# Oryza sativa GYF domain-containing protein (OsJ_04600)

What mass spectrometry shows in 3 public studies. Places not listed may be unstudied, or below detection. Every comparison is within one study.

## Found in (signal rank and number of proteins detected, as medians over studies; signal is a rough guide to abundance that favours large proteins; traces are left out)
• seed	no. 1800 of 6000 (1 study)
• cultured cells	no. 1200 of 1900 (1 study)
• leaf	no. 3100 of 7700 (2 studies, 2700 to 3500)

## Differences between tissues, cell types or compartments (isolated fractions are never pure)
• seed vs leaf, in Oryza sativa: 1.6x higher (n=3)